Title: LOC100809242 – Heme-binding protein 2-like, Glycine max

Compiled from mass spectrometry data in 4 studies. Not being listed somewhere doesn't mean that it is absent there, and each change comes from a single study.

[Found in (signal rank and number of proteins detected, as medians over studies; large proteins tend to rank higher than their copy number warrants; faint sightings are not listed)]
- alternative protein food — rank 500 of 4300 (1 study)
- seed — rank 920 of 3500 (1 study)
- leaf — rank 2500 of 7200 (1 study)

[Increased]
- roots including hypocotyl of 4-day-old soybean seedlings, flooding-tolerant mutant line; flooding (2 days) vs non-flooded, in mutant line: 1.9x (n=3)